Dynein axonemal light chain 1 (LC1), Chlamydomonas reinhardtii [Q9XHH2]

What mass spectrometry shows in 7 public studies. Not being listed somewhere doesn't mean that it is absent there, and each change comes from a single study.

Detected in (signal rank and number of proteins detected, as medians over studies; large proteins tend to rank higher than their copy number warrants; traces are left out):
cultured cells; rank 2800 of 7100 (3 studies, 2000 to 3000)

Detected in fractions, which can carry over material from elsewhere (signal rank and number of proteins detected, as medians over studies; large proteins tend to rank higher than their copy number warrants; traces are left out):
cilia; rank 150 of 1000 (2 studies, 78 to 220)
cultured cells, culture medium; rank 150 of 690 (1 study)
cultured cells, cilia; rank 190 of 820 (1 study)